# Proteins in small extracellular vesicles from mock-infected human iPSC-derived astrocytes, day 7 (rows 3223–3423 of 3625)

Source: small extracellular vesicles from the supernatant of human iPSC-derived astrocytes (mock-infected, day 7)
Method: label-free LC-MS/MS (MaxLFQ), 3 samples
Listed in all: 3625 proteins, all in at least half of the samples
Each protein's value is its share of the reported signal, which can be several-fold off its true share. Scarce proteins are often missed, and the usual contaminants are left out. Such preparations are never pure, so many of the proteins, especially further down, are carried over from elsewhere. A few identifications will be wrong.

GGPS1 Geranylgeranyl pyrophosphate synthase [O95749] | 4.2 ppm, found in 2 of 3, known location: cytoplasm and perinuclear region
PELI2 E3 ubiquitin-protein ligase pellino homolog 2 [Q9HAT8] | 4.1 ppm, found in 2 of 3
PRPF8 Pre-mRNA-processing-splicing factor 8 [Q6P2Q9] | 4.1 ppm, found in 2 of 3, known location: nucleus
NADSYN1 Glutamine-dependent NAD(+) synthetase [Q6IA69] | 4.1 ppm
PDZRN3 E3 ubiquitin-protein ligase PDZRN3 [Q9UPQ7] | 4.1 ppm, found in 2 of 3, known location: synapse and cytoplasm
NUP88 Nuclear pore complex protein Nup88 [Q99567] | 4.1 ppm, found in 2 of 3, known location: nucleus and nuclear pore complex
COX6C Cytochrome c oxidase subunit 6C [P09669] | 4.1 ppm, found in 2 of 3, known location: mitochondrion
DDX42 ATP-dependent RNA helicase DDX42 [Q86XP3] | 4.1 ppm, found in 2 of 3, known location: cytoplasm and nucleus
TRAFD1 TRAF-type zinc finger domain-containing protein 1 [O14545] | 4.1 ppm
LRRC8D Volume-regulated anion channel subunit LRRC8D [Q7L1W4] | 4.1 ppm, known location: cell membrane and endoplasmic reticulum
PPCS Phosphopantothenate--cysteine ligase [Q9HAB8] | 4.1 ppm, found in 2 of 3
NAALADL2 Inactive N-acetylated-alpha-linked acidic dipeptidase-like protein 2 [Q58DX5] | 4.1 ppm, found in 2 of 3, known location: membrane
CDH8 Cadherin-8 [P55286] | 4.1 ppm, known location: cell membrane
RFK Riboflavin kinase [Q969G6] | 4.1 ppm, known location: cytoplasm
MSTO1 Protein misato homolog 1 [Q9BUK6] | 4.1 ppm, found in 2 of 3, known location: mitochondrion and cytoplasm
GLS Glutaminase kidney isoform, mitochondrial [O94925] | 4.1 ppm, found in 2 of 3, known location: mitochondrion and cytoplasm
SYNJ1 Synaptojanin-1 [O43426] | 4 ppm, found in 2 of 3, known location: cytoplasm and perinuclear region
MAP3K7 Mitogen-activated protein kinase kinase kinase 7 [O43318] | 4 ppm, found in 2 of 3, known location: cytoplasm and cell membrane
QTRT2 Queuine tRNA-ribosyltransferase accessory subunit 2 [Q9H974] | 4 ppm, known location: cytoplasm and mitochondrion
STARD3 StAR-related lipid transfer protein 3 [Q14849] | 4 ppm, found in 2 of 3, known location: late endosome membrane
STRIP1 Striatin-interacting protein 1 [Q5VSL9] | 4 ppm, found in 2 of 3, known location: cytoplasm
PMPCB Mitochondrial-processing peptidase subunit beta [O75439] | 4 ppm, found in 2 of 3, known location: mitochondrion
NDUFS6 NADH dehydrogenase [ubiquinone] iron-sulfur protein 6, mitochondrial [O75380] | 4 ppm, known location: mitochondrion
USP24 Ubiquitin carboxyl-terminal hydrolase 24 [Q9UPU5] | 4 ppm, found in 2 of 3
ATP6V1G2 V-type proton ATPase subunit G 2 [O95670] | 4 ppm, known location: melanosome and cytoplasmic vesicle
TMED8 Protein TMED8 [Q6PL24] | 4 ppm, found in 2 of 3
DLG3 Disks large homolog 3 [Q92796] | 4 ppm, found in 2 of 3
CRAT Carnitine O-acetyltransferase [P43155] | 4 ppm, found in 2 of 3, known location: endoplasmic reticulum and peroxisome
LIMS2 LIM and senescent cell antigen-like-containing domain protein 2 [Q7Z4I7] | 4 ppm, found in 2 of 3, known location: nucleus and cell junction
PCID2 PCI domain-containing protein 2 [Q5JVF3] | 4 ppm, known location: cytoplasm and nucleus
BLTP1 Bridge-like lipid transfer protein family member 1 [Q2LD37] | 4 ppm, known location: cell membrane and endoplasmic reticulum
ARL1 ADP-ribosylation factor-like protein 1 [P40616] | 4 ppm, found in 2 of 3, known location: Golgi and membrane
BST2 Bone marrow stromal antigen 2 [Q10589] | 4 ppm, found in 2 of 3, known location: Golgi and cell membrane
TUBGCP2 Gamma-tubulin complex component 2 [Q9BSJ2] | 4 ppm, found in 2 of 3, known location: cytoplasm and cytoskeleton
AGAP1 Arf-GAP with GTPase, ANK repeat and PH domain-containing protein 1 [Q9UPQ3] | 4 ppm, found in 2 of 3, known location: cytoplasm
BCAR3 Breast cancer anti-estrogen resistance protein 3 [O75815] | 3.9 ppm, found in 2 of 3, known location: cytoplasm and cell junction
SF3B4 Splicing factor 3B subunit 4 [Q15427] | 3.9 ppm, found in 2 of 3, known location: nucleus
GFPT2 Glutamine--fructose-6-phosphate aminotransferase [isomerizing] 2 [O94808] | 3.9 ppm, found in 2 of 3
MMP23B Matrix metalloproteinase-23 [O75900] | 3.9 ppm, known location: endoplasmic reticulum and membrane
TRIM3 Tripartite motif-containing protein 3 [O75382] | 3.9 ppm, found in 2 of 3, known location: cytoplasm and early endosome
CDH4 Cadherin-4 [P55283] | 3.9 ppm, found in 2 of 3, known location: cell membrane
SEPTIN6 Septin-6 [Q14141] | 3.9 ppm, found in 2 of 3, known location: cytoplasm and cytoskeleton
GOLM1 Golgi membrane protein 1 [Q8NBJ4] | 3.9 ppm, found in 2 of 3, known location: Golgi
PITRM1 Presequence protease, mitochondrial [Q5JRX3] | 3.9 ppm, known location: mitochondrion
EIF2B1 Translation initiation factor eIF2B subunit alpha [Q14232] | 3.9 ppm, found in 2 of 3, known location: cytoplasm and cytosol
NDUFA6 NADH dehydrogenase [ubiquinone] 1 alpha subcomplex subunit 6 [P56556] | 3.9 ppm, found in 2 of 3, known location: mitochondrion
IFIT3 Interferon-induced protein with tetratricopeptide repeats 3 [O14879] | 3.9 ppm, found in 2 of 3, known location: cytoplasm and mitochondrion
PDCL Phosducin-like protein [Q13371] | 3.9 ppm, found in 2 of 3, known location: cell projection and cilium
ATP6AP1 V-type proton ATPase subunit S1 [Q15904] | 3.8 ppm, known location: endoplasmic reticulum and cytoplasmic vesicle
GOSR1 Golgi SNAP receptor complex member 1 [O95249] | 3.8 ppm, found in 2 of 3, known location: Golgi
LMF2 Lipase maturation factor 2 [Q9BU23] | 3.8 ppm, found in 2 of 3, known location: endoplasmic reticulum
TM9SF4 Transmembrane 9 superfamily member 4 [Q92544] | 3.8 ppm, found in 2 of 3, known location: membrane and Golgi
ZDHHC8 Palmitoyltransferase ZDHHC8 [Q9ULC8] | 3.8 ppm, found in 2 of 3, known location: Golgi and mitochondrion
LRPPRC Leucine-rich PPR motif-containing protein, mitochondrial [P42704] | 3.8 ppm, found in 2 of 3, known location: mitochondrion and nucleus
RABL6 Rab-like protein 6 [Q3YEC7] | 3.8 ppm, known location: cytoplasm and nucleus
HIP1R Huntingtin-interacting protein 1-related protein [O75146] | 3.8 ppm, known location: cytoplasm and perinuclear region
SNX8 Sorting nexin-8 [Q9Y5X2] | 3.8 ppm, found in 2 of 3, known location: early endosome membrane
IRF2BPL Probable E3 ubiquitin-protein ligase IRF2BPL [Q9H1B7] | 3.8 ppm, found in 2 of 3, known location: nucleus
VPS53 Vacuolar protein sorting-associated protein 53 homolog [Q5VIR6] | 3.8 ppm, known location: Golgi and endosome membrane
IFI16 Gamma-interferon-inducible protein 16 [Q16666] | 3.8 ppm, found in 2 of 3, known location: nucleus and cytoplasm
Mgu Uroporphyrinogen-III synthase [P10746] | 3.8 ppm, known location: cytoplasm and cytosol
NRDC Nardilysin [O43847] | 3.7 ppm, known location: mitochondrion and cell projection
KCND3 A-type voltage-gated potassium channel KCND3 [Q9UK17] | 3.7 ppm, found in 2 of 3, known location: cell membrane and sarcolemma
MOB3A MOB kinase activator 3A [Q96BX8] | 3.7 ppm, found in 2 of 3
NDUFA5 NADH dehydrogenase [ubiquinone] 1 alpha subcomplex subunit 5 [Q16718] | 3.7 ppm, found in 2 of 3, known location: mitochondrion
PRMT1 Protein arginine N-methyltransferase 1 [Q99873] | 3.7 ppm, found in 2 of 3, known location: nucleus and nucleoplasm
DNAJC2 DnaJ homolog subfamily C member 2 [Q99543] | 3.7 ppm, found in 2 of 3, known location: nucleus and cytoplasm
IFT74 Intraflagellar transport protein 74 homolog [Q96LB3] | 3.7 ppm, found in 2 of 3, known location: cell projection and cilium
SACS Sacsin [Q9NZJ4] | 3.7 ppm, found in 2 of 3, known location: cytoplasm
UBE3A Ubiquitin-protein ligase E3A [Q05086] | 3.7 ppm, found in 2 of 3, known location: cytoplasm and nucleus
UBL4A Ubiquitin-like protein 4A [P11441] | 3.7 ppm, found in 2 of 3, known location: cytoplasm and cytosol
STX18 Syntaxin-18 [Q9P2W9] | 3.7 ppm, known location: endoplasmic reticulum and Golgi
CEP41 Centrosomal protein of 41 kDa [Q9BYV8] | 3.7 ppm, known location: cytoplasm and cytoskeleton
XIAP E3 ubiquitin-protein ligase XIAP [P98170] | 3.7 ppm, known location: cytoplasm and nucleus
ERLEC1 Endoplasmic reticulum lectin 1 [Q96DZ1] | 3.6 ppm, found in 2 of 3, known location: endoplasmic reticulum
WFS1 Wolframin [O76024] | 3.6 ppm, found in 2 of 3, known location: endoplasmic reticulum and cytoplasmic vesicle
GOLM2 Protein GOLM2 [Q6P4E1] | 3.6 ppm, found in 2 of 3, known location: membrane
BPHL Serine hydrolase BPHL [Q86WA6] | 3.6 ppm, found in 2 of 3, known location: mitochondrion
SERF2 Small EDRK-rich factor 2 [P84101] | 3.6 ppm
DNAJB6 DnaJ homolog subfamily B member 6 [O75190] | 3.6 ppm, known location: cytoplasm and perinuclear region
PANK4 4'-phosphopantetheine phosphatase [Q9NVE7] | 3.6 ppm, found in 2 of 3, known location: cytoplasm
ARHGAP21 Rho GTPase-activating protein 21 [Q5T5U3] | 3.6 ppm, known location: Golgi and cell junction
STK11IP Serine/threonine-protein kinase 11-interacting protein [Q8N1F8] | 3.6 ppm, found in 2 of 3, known location: cytoplasm
MAPK14 Mitogen-activated protein kinase 14 [Q16539] | 3.6 ppm, found in 2 of 3, known location: cytoplasm and nucleus
TRAPPC5 Trafficking protein particle complex subunit 5 [Q8IUR0] | 3.6 ppm, known location: Golgi and endoplasmic reticulum
OLFML2B Olfactomedin-like protein 2B [Q68BL8] | 3.6 ppm, found in 2 of 3, known location: secreted
MYEF2 Myelin expression factor 2 [Q9P2K5] | 3.6 ppm, found in 2 of 3, known location: nucleus
OSBPL11 Oxysterol-binding protein-related protein 11 [Q9BXB4] | 3.5 ppm, known location: late endosome membrane and Golgi
PRTFDC1 Phosphoribosyltransferase domain-containing protein 1 [Q9NRG1] | 3.5 ppm, found in 2 of 3
DENND10/DENND10P1 DENN domain-containing protein 10 [Q8TCE6] | 3.5 ppm, found in 2 of 3, known location: late endosome
RBMS1 RNA-binding motif, single-stranded-interacting protein 1 [P29558] | 3.5 ppm, found in 2 of 3, known location: nucleus
GRSF1 G-rich sequence factor 1 [Q12849] | 3.5 ppm, found in 2 of 3, known location: mitochondrion and cytoplasm
GRB10 Growth factor receptor-bound protein 10 [Q13322] | 3.5 ppm, known location: cytoplasm
SPC25 Kinetochore protein Spc25 [Q9HBM1] | 3.5 ppm, found in 2 of 3, known location: nucleus and chromosome
CIBAR1 CBY1-interacting BAR domain-containing protein 1 [A1XBS5] | 3.5 ppm, known location: cytoplasm and cytoskeleton
CHST3 Carbohydrate sulfotransferase 3 [Q7LGC8] | 3.5 ppm, found in 2 of 3, known location: Golgi
ALDH6A1 Methylmalonate-semialdehyde/malonate-semialdehyde dehydrogenase [acylating], mitochondrial [Q02252] | 3.5 ppm, found in 2 of 3, known location: mitochondrion
CBX1 Chromobox protein homolog 1 [P83916] | 3.5 ppm, found in 2 of 3, known location: nucleus
DHX29 ATP-dependent RNA helicase DHX29 [Q7Z478] | 3.5 ppm, known location: cytoplasm
SNTA1 Alpha-1-syntrophin [Q13424] | 3.5 ppm, found in 2 of 3, known location: cell membrane and sarcolemma
DDI2 Protein DDI1 homolog 2 [Q5TDH0] | 3.5 ppm, known location: cytoplasm and cytosol
DRAP1 Dr1-associated corepressor [Q14919] | 3.5 ppm, found in 2 of 3, known location: nucleus
WDR82 WD repeat-containing protein 82 [Q6UXN9] | 3.5 ppm, found in 2 of 3, known location: nucleus and chromosome
SH3D19 SH3 domain-containing protein 19 [Q5HYK7] | 3.4 ppm, known location: cytoplasm and nucleus
GNE Bifunctional UDP-N-acetylglucosamine 2-epimerase/N-acetylmannosamine kinase [Q9Y223] | 3.4 ppm, known location: cytoplasm and cytosol
CHD4 Chromodomain-helicase-DNA-binding protein 4 [Q14839] | 3.4 ppm, known location: nucleus and cytoplasm
TEP1 Telomerase protein component 1 [Q99973] | 3.4 ppm, found in 2 of 3, known location: nucleus and chromosome
TRIM22 E3 ubiquitin-protein ligase TRIM22 [Q8IYM9] | 3.4 ppm, found in 2 of 3, known location: cytoplasm and nucleus
FCGRT IgG receptor FcRn large subunit p51 [P55899] | 3.4 ppm, found in 2 of 3, known location: cell membrane and endosome membrane
EML3 Echinoderm microtubule-associated protein-like 3 [Q32P44] | 3.4 ppm, found in 2 of 3, known location: cytoplasm and cytoskeleton
HECTD3 E3 ubiquitin-protein ligase HECTD3 [Q5T447] | 3.4 ppm, found in 2 of 3, known location: cytoplasm and perinuclear region
GOLIM4 Golgi integral membrane protein 4 [O00461] | 3.4 ppm, found in 2 of 3, known location: Golgi and endosome membrane
PRKAG1 5'-AMP-activated protein kinase subunit gamma-1 [P54619] | 3.4 ppm, found in 2 of 3
TRNT1 CCA tRNA nucleotidyltransferase 1, mitochondrial [Q96Q11] | 3.4 ppm, found in 2 of 3, known location: mitochondrion and cytoplasm
PSTPIP2 Proline-serine-threonine phosphatase-interacting protein 2 [Q9H939] | 3.4 ppm, found in 2 of 3, known location: cytoplasm and membrane
RHOBTB3 Rho-related BTB domain-containing protein 3 [O94955] | 3.4 ppm, known location: Golgi
ZNF330 Zinc finger protein 330 [Q9Y3S2] | 3.4 ppm, found in 2 of 3, known location: nucleus and nucleolus
TPST2 Protein-tyrosine sulfotransferase 2 [O60704] | 3.4 ppm, found in 2 of 3, known location: Golgi
SETD3 Actin-histidine N-methyltransferase [Q86TU7] | 3.3 ppm, known location: cytoplasm and nucleus
CALCOCO2 Calcium-binding and coiled-coil domain-containing protein 2 [Q13137] | 3.3 ppm, found in 2 of 3, known location: cytoplasm and perinuclear region
WWP1 NEDD4-like E3 ubiquitin-protein ligase WWP1 [Q9H0M0] | 3.3 ppm, known location: cytoplasm and cell membrane
PHLPP1 PH domain leucine-rich repeat-containing protein phosphatase 1 [O60346] | 3.3 ppm, found in 2 of 3, known location: cytoplasm and membrane
SARNP SAP domain-containing ribonucleoprotein [P82979] | 3.3 ppm, found in 2 of 3, known location: nucleus
SSRP1 FACT complex subunit SSRP1 [Q08945] | 3.3 ppm, known location: nucleus and nucleolus
AMOTL2 Angiomotin-like protein 2 [Q9Y2J4] | 3.3 ppm, known location: recycling endosome and cytoplasm
FKBP5 Peptidyl-prolyl cis-trans isomerase FKBP5 [Q13451] | 3.3 ppm, found in 2 of 3, known location: cytoplasm and nucleus
NUCKS1 Nuclear ubiquitous casein and cyclin-dependent kinase substrate 1 [Q9H1E3] | 3.3 ppm, known location: nucleus and chromosome
HDDC2 5'-deoxynucleotidase HDDC2 [Q7Z4H3] | 3.3 ppm
MICALL2 MICAL-like protein 2 [Q8IY33] | 3.3 ppm, known location: cell membrane and cell junction
PGLYRP2 N-acetylmuramoyl-L-alanine amidase [Q96PD5] | 3.3 ppm, found in 2 of 3, known location: secreted and membrane
PIGT GPI-anchor transamidase component PIGT [Q969N2] | 3.3 ppm, found in 2 of 3, known location: endoplasmic reticulum
ARMCX3 Armadillo repeat-containing X-linked protein 3 [Q9UH62] | 3.3 ppm, found in 2 of 3, known location: mitochondrion and cytoplasm
VPS18 Vacuolar protein sorting-associated protein 18 homolog [Q9P253] | 3.3 ppm, found in 2 of 3, known location: late endosome membrane and lysosome
SREK1 Splicing regulatory glutamine/lysine-rich protein 1 [Q8WXA9] | 3.3 ppm, found in 2 of 3, known location: nucleus
RBCK1 RanBP-type and C3HC4-type zinc finger-containing protein 1 [Q9BYM8] | 3.2 ppm
PCM1 Pericentriolar material 1 protein [Q15154] | 3.2 ppm, found in 2 of 3, known location: cytoplasm and cytoskeleton
NDUFAF2 NADH dehydrogenase [ubiquinone] 1 alpha subcomplex assembly factor 2 [Q8N183] | 3.2 ppm, known location: mitochondrion
RND2 Rho-related GTP-binding protein RhoN [P52198] | 3.2 ppm, found in 2 of 3, known location: cytoplasmic vesicle and secretory vesicle
OGFR Opioid growth factor receptor [Q9NZT2] | 3.2 ppm, known location: cytoplasm and nucleus
QSOX1 Sulfhydryl oxidase 1 [O00391] | 3.2 ppm, found in 2 of 3, known location: Golgi and secreted
NDUFA8 NADH dehydrogenase [ubiquinone] 1 alpha subcomplex subunit 8 [P51970] | 3.2 ppm, found in 2 of 3, known location: mitochondrion
TIMM10 Mitochondrial import inner membrane translocase subunit Tim10 [P62072] | 3.2 ppm, known location: mitochondrion
SIDT2 SID1 transmembrane family member 2 [Q8NBJ9] | 3.2 ppm, found in 2 of 3, known location: lysosome and cell membrane
RMDN3 Regulator of microtubule dynamics protein 3 [Q96TC7] | 3.2 ppm, found in 2 of 3, known location: mitochondrion and cytoplasm
TPMT Thiopurine S-methyltransferase [P51580] | 3.2 ppm, known location: cytoplasm
PAIP1 Polyadenylate-binding protein-interacting protein 1 [Q9H074] | 3.2 ppm, found in 2 of 3, known location: cytoplasm
COX7A2 Cytochrome c oxidase subunit 7A2, mitochondrial [P14406] | 3.2 ppm, found in 2 of 3, known location: mitochondrion
HAUS1 HAUS augmin-like complex subunit 1 [Q96CS2] | 3.2 ppm, found in 2 of 3, known location: cytoplasm and cytoskeleton
TRIM32 E3 ubiquitin-protein ligase TRIM32 [Q13049] | 3.1 ppm, found in 2 of 3, known location: cytoplasm and mitochondrion
SMARCA4 SWI/SNF-related matrix-associated actin-dependent regulator of chromatin subfamily A member 4 [P51532] | 3.1 ppm, known location: nucleus
DDX18 ATP-dependent RNA helicase DDX18 [Q9NVP1] | 3.1 ppm, found in 2 of 3, known location: nucleus and nucleolus
UBE2G1 Ubiquitin-conjugating enzyme E2 G1 [P62253] | 3.1 ppm, found in 2 of 3
STT3B Dolichyl-diphosphooligosaccharide--protein glycosyltransferase subunit STT3B [Q8TCJ2] | 3.1 ppm, found in 2 of 3, known location: endoplasmic reticulum
GTPBP2 GTP-binding protein 2 [Q9BX10] | 3.1 ppm
BLOC1S5 Biogenesis of lysosome-related organelles complex 1 subunit 5 [Q8TDH9] | 3.1 ppm
TNFRSF1A Tumor necrosis factor receptor superfamily member 1A [P19438] | 3.1 ppm, found in 2 of 3, known location: cell membrane and Golgi
VAT1L Synaptic vesicle membrane protein VAT-1 homolog-like [Q9HCJ6] | 3.1 ppm, found in 2 of 3
CCDC85C Coiled-coil domain-containing protein 85C [A6NKD9] | 3.1 ppm, found in 2 of 3, known location: cell junction and tight junction
WDR81 WD repeat-containing protein 81 [Q562E7] | 3.1 ppm, found in 2 of 3, known location: early endosome membrane and late endosome membrane
PANX1 Pannexin-1 [Q96RD7] | 3.1 ppm, found in 2 of 3, known location: cell membrane and endoplasmic reticulum
NOLC1 Nucleolar and coiled-body phosphoprotein 1 [Q14978] | 3 ppm, known location: nucleus and nucleolus
ADPGK ADP-dependent glucokinase [Q9BRR6] | 3 ppm, found in 2 of 3, known location: secreted
NIPSNAP2 Protein NipSnap homolog 2 [O75323] | 3 ppm, found in 2 of 3, known location: mitochondrion
CRADD Death domain-containing protein CRADD [P78560] | 3 ppm, found in 2 of 3, known location: cytoplasm and nucleus
TRPM4 Transient receptor potential cation channel subfamily M member 4 [Q8TD43] | 3 ppm, known location: cell membrane and endoplasmic reticulum
DCPS m7GpppX diphosphatase [Q96C86] | 3 ppm, found in 2 of 3, known location: cytoplasm and nucleus
KIF3C Kinesin-like protein KIF3C [O14782] | 3 ppm, known location: cytoplasm and cytoskeleton
BIN3 Bridging integrator 3 [Q9NQY0] | 3 ppm, known location: cytoplasm and cytoskeleton
CRELD2 Protein disulfide isomerase CRELD2 [Q6UXH1] | 3 ppm, found in 2 of 3, known location: endoplasmic reticulum
TSR2 Pre-rRNA-processing protein TSR2 homolog [Q969E8] | 3 ppm, found in 2 of 3
CTH Cystathionine gamma-lyase [P32929] | 3 ppm, known location: cytoplasm
DPH5 Diphthine methyl ester synthase [Q9H2P9] | 3 ppm, found in 2 of 3
TTC28 Tetratricopeptide repeat protein 28 [Q96AY4] | 2.9 ppm, found in 2 of 3, known location: cytoplasm and cytoskeleton
P4HTM Transmembrane prolyl 4-hydroxylase [Q9NXG6] | 2.9 ppm, found in 2 of 3, known location: endoplasmic reticulum
NAP1L5 Nucleosome assembly protein 1-like 5 [Q96NT1] | 2.9 ppm, found in 2 of 3, known location: nucleus
RRAGC/RRAGD Ras-related GTP-binding protein C [Q9HB90] | 2.9 ppm, found in 2 of 3, known location: cytoplasm and nucleus
PPIP5K2 Inositol hexakisphosphate and diphosphoinositol-pentakisphosphate kinase 2 [O43314] | 2.9 ppm, known location: cytoplasm and cytosol
GCLC Glutamate--cysteine ligase catalytic subunit [P48506] | 2.9 ppm, found in 2 of 3
COMMD2 COMM domain-containing protein 2 [Q86X83] | 2.9 ppm, found in 2 of 3, known location: cytoplasm
SOWAHC Ankyrin repeat domain-containing protein SOWAHC [Q53LP3] | 2.9 ppm, found in 2 of 3
CAPG Macrophage-capping protein [P40121] | 2.9 ppm, found in 2 of 3, known location: nucleus and cytoplasm
GAL3ST4 Galactose-3-O-sulfotransferase 4 [Q96RP7] | 2.9 ppm, known location: Golgi
SMN1 Survival motor neuron protein [Q16637] | 2.9 ppm, found in 2 of 3, known location: nucleus and gem
DPP9 Dipeptidyl peptidase 9 [Q86TI2] | 2.9 ppm, found in 2 of 3, known location: cytoplasm and cytosol
GGACT Gamma-glutamylaminecyclotransferase [Q9BVM4] | 2.9 ppm, found in 2 of 3
ANLN Anillin [Q9NQW6] | 2.8 ppm, found in 2 of 3, known location: nucleus and cytoplasm
P3H2 Prolyl 3-hydroxylase 2 [Q8IVL5] | 2.8 ppm, found in 2 of 3, known location: endoplasmic reticulum and sarcoplasmic reticulum
PLEKHF2 Pleckstrin homology domain-containing family F member 2 [Q9H8W4] | 2.8 ppm, found in 2 of 3, known location: early endosome membrane and endoplasmic reticulum
UPP1 Uridine phosphorylase 1 [Q16831] | 2.8 ppm
ABCF3 ATP-binding cassette sub-family F member 3 [Q9NUQ8] | 2.8 ppm, found in 2 of 3
UEVLD Ubiquitin-conjugating enzyme E2 variant 3 [Q8IX04] | 2.8 ppm
MIEN1 Migration and invasion enhancer 1 [Q9BRT3] | 2.8 ppm, found in 2 of 3, known location: cytoplasm and cytosol
FTO Alpha-ketoglutarate-dependent dioxygenase FTO [Q9C0B1] | 2.8 ppm, found in 2 of 3, known location: nucleus and cytoplasm
CRYL1 Lambda-crystallin homolog [Q9Y2S2] | 2.8 ppm, found in 2 of 3, known location: cytoplasm
STX16 Syntaxin-16 [O14662] | 2.8 ppm, found in 2 of 3, known location: Golgi and cytoplasm
EMC8 ER membrane protein complex subunit 8 [O43402] | 2.8 ppm, found in 2 of 3, known location: endoplasmic reticulum
FBXO30 F-box only protein 30 [Q8TB52] | 2.8 ppm
ASAP2 Arf-GAP with SH3 domain, ANK repeat and PH domain-containing protein 2 [O43150] | 2.8 ppm, known location: cytoplasm and Golgi
AKAP13 A-kinase anchor protein 13 [Q12802] | 2.8 ppm, known location: cytoplasm and cytosol
ANKRD13D Ankyrin repeat domain-containing protein 13D [Q6ZTN6] | 2.8 ppm, found in 2 of 3, known location: cell membrane and late endosome
TMCC1 Transmembrane and coiled-coil domains protein 1 [O94876] | 2.8 ppm, found in 2 of 3, known location: endoplasmic reticulum